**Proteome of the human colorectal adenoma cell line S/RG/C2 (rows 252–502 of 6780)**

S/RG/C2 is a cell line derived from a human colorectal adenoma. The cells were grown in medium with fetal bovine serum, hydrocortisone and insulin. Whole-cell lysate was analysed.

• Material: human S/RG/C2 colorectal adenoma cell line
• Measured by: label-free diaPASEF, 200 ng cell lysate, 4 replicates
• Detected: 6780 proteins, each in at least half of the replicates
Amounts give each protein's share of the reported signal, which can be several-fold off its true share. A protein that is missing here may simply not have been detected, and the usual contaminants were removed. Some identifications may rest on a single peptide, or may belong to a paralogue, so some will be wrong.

| Gene | Accession | Amount (ppm) |
| --- | --- | --- |
| SFN | P31947 | 820 |
| PEBP1 | P30086 | 820 |
| NDUFAF2 | Q8N183 | 820 |
| RPL7A | P62424 | 820 |
| ETFA | P13804 | 820 |
| SSBP1 | Q04837 | 800 |
| PDIA6 | Q15084 | 800 |
| TUT4 | Q5TAX3 | 800 |
| H2AC11/H2AC7/H2AC20/… | P0C0S8 | 800 |
| CIB1 | Q99828 | 800 |
| NDUFAB1 | O14561 | 800 |
| PARK7 | Q99497 | 790 |
| FXYD3 | Q14802 | 790 |
| ACTA2 | P62736 | 790 |
| MYL9 | P24844 | 780 |
| JPT2 | Q9H910 | 770 |
| CAPZA1 | P52907 | 770 |
| CHCHD3 | Q9NX63 | 770 |
| TUBA1C | Q9BQE3 | 770 |
| MARCKSL1 | P49006 | 770 |
| DYNLRB1 | Q9NP97 | 760 |
| HYOU1 | Q9Y4L1 | 760 |
| MT-CO2 | P00403 | 750 |
| SOD2 | P04179 | 750 |
| PPA1 | Q15181 | 750 |
| CS | O75390 | 740 |
| SET | Q01105 | 740 |
| C1QBP | Q07021 | 740 |
| MT-ATP8 | P03928 | 740 |
| LMAN2 | Q12907 | 740 |
| EIF5A | P63241 | 740 |
| HINT2 | Q9BX68 | 730 |
| RRBP1 | Q9P2E9 | 730 |
| CHCHD4 | Q8N4Q1 | 730 |
| MYO1D | O94832 | 730 |
| RPS14 | P62263 | 720 |
| RAC1 | P63000 | 710 |
| CTSB | P07858 | 710 |
| CBX3 | Q13185 | 710 |
| RPS2 | P15880 | 710 |
| PHF5A | Q7RTV0 | 710 |
| PCBP1 | Q15365 | 700 |
| SDHA | P31040 | 700 |
| CFL1 | P23528 | 700 |
| SUCLG2 | Q96I99 | 700 |
| ETHE1 | O95571 | 700 |
| ACO2 | Q99798 | 700 |
| PHGDH | O43175 | 700 |
| FUBP3 | Q96I24 | 690 |
| CHCHD10 | Q8WYQ3 | 690 |
| IDH3A | P50213 | 690 |
| VIL1 | P09327 | 690 |
| FDX1 | P10109 | 690 |
| SRSF9 | Q13242 | 690 |
| EIF4H | Q15056 | 680 |
| TBCA | O75347 | 680 |
| GLO1 | Q04760 | 680 |
| SDF4 | Q9BRK5 | 670 |
| LIN7C | Q9NUP9 | 670 |
| ATP5MG | O75964 | 670 |
| SF3B5 | Q9BWJ5 | 670 |
| PTRHD1 | Q6GMV3 | 660 |
| LRRFIP1 | Q32MZ4 | 660 |
| CAPRIN1 | Q14444 | 660 |
| SUB1 | P53999 | 660 |
| EPB41L2 | O43491 | 660 |
| CCT8 | P50990 | 660 |
| SYNCRIP | O60506 | 660 |
| RPL27 | P61353 | 660 |
| TMEM109 | Q9BVC6 | 660 |
| ST14 | Q9Y5Y6 | 650 |
| NCL | P19338 | 650 |
| EPCAM | P16422 | 650 |
| IGFBP2 | P18065 | 650 |
| SRSF7 | Q16629 | 640 |
| UBE2V1 | Q13404 | 640 |
| HPCAL1 | P37235 | 640 |
| GGT1 | P19440 | 640 |
| MISP | Q8IVT2 | 640 |
| ARPC3 | O15145 | 640 |
| SNU13 | P55769 | 640 |
| PFDN1 | O60925 | 630 |
| HADHB | P55084 | 630 |
| HSP90AB1 | P08238 | 630 |
| CAPNS1 | P04632 | 630 |
| CD9 | P21926 | 620 |
| ITGA2 | P17301 | 620 |
| RPS25 | P62851 | 610 |
| TKT | P29401 | 610 |
| ARF5 | P84085 | 610 |
| TUFM | P49411 | 610 |
| HNRNPA1 | P09651 | 610 |
| RPL4 | P36578 | 610 |
| ACIN1 | S4R3H4 | 610 |
| ASS1 | P00966 | 600 |
| RPL7 | P18124 | 600 |
| IDH1 | O75874 | 600 |
| GOLM1 | Q8NBJ4 | 600 |
| AIFM1 | O95831 | 600 |
| NDUFA4 | O00483 | 600 |
| RPL18 | Q07020 | 600 |
| UCHL3 | P15374 | 600 |
| PRDX1 | Q06830 | 600 |
| ANP32B | Q92688 | 590 |
| SLC3A2 | P08195 | 590 |
| TXN2 | Q99757 | 590 |
| CHDH | Q8NE62 | 590 |
| UQCRC1 | P31930 | 590 |
| GGH | Q92820 | 590 |
| SARNP | P82979 | 590 |
| HADH | Q16836 | 590 |
| RAN | P62826 | 590 |
| VAPB | O95292 | 580 |
| SPTBN1 | Q01082 | 580 |
| ZNRD2 | O60232 | 580 |
| TSPAN8 | P19075 | 580 |
| TPR | P12270 | 580 |
| LSR | Q86X29 | 580 |
| FIP1L1 | Q6UN15 | 580 |
| NOLC1 | Q14978 | 580 |
| UGGT1 | Q9NYU2 | 580 |
| RPS11 | P62280 | 580 |
| VCP | P55072 | 580 |
| AGMAT | Q9BSE5 | 580 |
| SUMO1 | P63165 | 570 |
| VDAC2 | P45880 | 570 |
| VAMP8 | Q9BV40 | 570 |
| PDHB | P11177 | 570 |
| FHL2 | Q14192 | 570 |
| RPS27 | P42677 | 570 |
| COX17 | Q14061 | 570 |
| HEBP2 | Q9Y5Z4 | 570 |
| NCSTN | Q92542 | 570 |
| CSTB | P04080 | 560 |
| TM9SF4 | Q92544 | 560 |
| ELOB | Q15370 | 560 |
| ZNF207 | O43670 | 560 |
| MCFD2 | Q8NI22 | 550 |
| MYCBP | Q99417 | 550 |
| EIF3J | O75822 | 550 |
| HNRNPC | P07910 | 550 |
| SLC35A4 | L0R6Q1 | 550 |
| RALA | P11233 | 550 |
| NDUFS6 | O75380 | 550 |
| SRSF2 | Q01130 | 550 |
| NENF | Q9UMX5 | 540 |
| RPL13 | P26373 | 540 |
| NDUFS3 | O75489 | 540 |
| TRIM28 | Q13263 | 540 |
| HNRNPH2 | P55795 | 540 |
| RPL11 | P62913 | 540 |
| NASP | P49321 | 540 |
| H1-0 | P07305 | 530 |
| MKKS | Q9HB66 | 530 |
| CYC1 | P08574 | 530 |
| DIABLO | Q9NR28 | 530 |
| IMMT | Q16891 | 520 |
| RHOA | P61586 | 520 |
| EEF1D | P29692 | 520 |
| MPST | P25325 | 520 |
| COQ9 | O75208 | 520 |
| ECI1 | P42126 | 520 |
| F11R | Q9Y624 | 520 |
| RPS19 | P39019 | 520 |
| MUC12 | Q9UKN1 | 520 |
| RAB1A | P62820 | 510 |
| SHMT2 | P34897 | 510 |
| LAMP1 | P11279 | 510 |
| TST | Q16762 | 510 |
| RPL3 | P39023 | 510 |
| CAPZB | P47756 | 510 |
| RPS6 | P62753 | 510 |
| ADGRE5 | P48960 | 510 |
| ARPC5 | O15511 | 510 |
| PDCD6 | O75340 | 510 |
| SERBP1 | Q8NC51 | 510 |
| CYSTM1 | Q9H1C7 | 510 |
| CD46 | P15529 | 500 |
| SAP18 | O00422 | 500 |
| TUBA4A | P68366 | 500 |
| RAD23A | P54725 | 500 |
| SDF2L1 | Q9HCN8 | 500 |
| FAM136A | Q96C01 | 500 |
| CYB5R3 | P00387 | 500 |
| RTN3 | O95197 | 500 |
| UBQLN1 | Q9UMX0 | 500 |
| FTH1 | P02794 | 500 |
| FABP5 | Q01469 | 500 |
| NME2 | P22392 | 500 |
| ERP44 | Q9BS26 | 490 |
| FUS | P35637 | 490 |
| STX7 | O15400 | 490 |
| LZIC | Q8WZA0 | 490 |
| HNRNPL | P14866 | 490 |
| CHCHD2 | Q9Y6H1 | 480 |
| OGDH | Q02218 | 480 |
| EWSR1 | Q01844 | 480 |
| KHDRBS1 | Q07666 | 480 |
| HSP90AA1 | P07900 | 480 |
| DDX17 | Q92841 | 480 |
| LMAN1 | P49257 | 470 |
| HNRNPM | P52272 | 470 |
| STOML2 | Q9UJZ1 | 470 |
| TSTD1 | Q8NFU3 | 470 |
| H3-7 | Q5TEC6 | 470 |
| GMDS | O60547 | 470 |
| TIMM9 | Q9Y5J7 | 470 |
| SRP9 | P49458 | 470 |
| ATP5PO | P48047 | 470 |
| STMN1 | P16949 | 470 |
| OCIAD1 | Q9NX40 | 470 |
| DPP4 | P27487 | 460 |
| FAU | P62861 | 460 |
| ATXN2L | Q8WWM7 | 460 |
| PGAM1 | P18669 | 460 |
| RPS20 | P60866 | 460 |
| PFDN6 | O15212 | 460 |
| ERH | P84090 | 460 |
| PCBD1 | P61457 | 460 |
| NFU1 | Q9UMS0 | 460 |
| UBE2N | P61088 | 460 |
| IQGAP1 | P46940 | 460 |
| GNG12 | Q9UBI6 | 460 |
| DDX39A | O00148 | 450 |
| ARGLU1 | Q9NWB6 | 450 |
| CLTC | Q00610 | 450 |
| RPS15A | P62244 | 450 |
| SPINT2 | O43291 | 450 |
| TGOLN2 | O43493 | 450 |
| FH | P07954 | 450 |
| DNAJC8 | O75937 | 450 |
| MCCC2 | Q9HCC0 | 450 |
| NUMA1 | Q14980 | 450 |
| ALDH9A1 | P49189 | 450 |
| SPINT1 | O43278 | 450 |
| ARHGDIA | P52565 | 450 |
| ACSL5 | Q9ULC5 | 450 |
| NUTF2 | P61970 | 450 |
| TFRC | P02786 | 450 |
| RPL13A | P40429 | 450 |
| PSMA1 | P25786 | 450 |
| HNRNPA3 | P51991 | 450 |
| RAB7A | P51149 | 440 |
| RBBP4 | Q09028 | 440 |
| NDUFAF3 | Q9BU61 | 440 |
| LRRC59 | Q96AG4 | 440 |
| ATP1B3 | P54709 | 440 |
| MANSC1 | Q9H8J5 | 440 |
| CNPY2 | Q9Y2B0 | 440 |
| CTNND1 | O60716 | 430 |
| SQOR | Q9Y6N5 | 430 |